## Pseudomonas aeruginosa Ferric uptake regulation protein (fur) [Q03456]

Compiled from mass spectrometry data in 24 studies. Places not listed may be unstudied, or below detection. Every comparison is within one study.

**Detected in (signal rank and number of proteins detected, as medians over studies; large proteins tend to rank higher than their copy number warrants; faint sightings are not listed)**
* cultured cells [#300 of 2700 (17 studies, middle half 250 to 480)]
* cultured cells (Pseudomonas aeruginosa with Pseudomonas phage WCHPA-P1) [#340 of 3400 (1 study)]
* intracellular in epithelial cells (Pseudomonas aeruginosa with Homo sapiens) [#440 of 4200 (1 study)]
* cultured cells (Pseudomonas aeruginosa with Pseudomonas phage phiKZ) [#460 of 3000 (2 studies, 300 to 630)]
* pellicle biofilm [#880 of 1800 (1 study)]

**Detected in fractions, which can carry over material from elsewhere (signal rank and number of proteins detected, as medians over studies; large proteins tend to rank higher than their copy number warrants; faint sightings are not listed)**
* cultured cells, membranes [#120 of 3600 (1 study)]
* cultured cells, extracellular vesicles [#120 of 1800 (1 study)]
* cultured cells, soluble fraction [#150 of 2200 (1 study)]

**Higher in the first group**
* Pseudomonas aeruginosa PA14 cultures | SsoPox W263I lactonase vs inactive SsoPox 5A8 | 2× (n=4)
* Pseudomonas aeruginosa PA14 cultures | SsoPox W263I plus GcL lactonases vs inactive SsoPox 5A8 | 2.3× (n=4)

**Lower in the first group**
* Pseudomonas aeruginosa clinical isolate LESB58 grown in cation-adjusted Mueller-Hinton broth | hydrogen peroxide (2 h) vs untreated 2 h control | 1.5× (n=4)

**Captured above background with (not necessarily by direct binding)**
* probe-labelled, biotin-enriched proteins from Pseudomonas aeruginosa PAO1 cells | heme probe IW02 vs DMSO | 2.2× (n=4)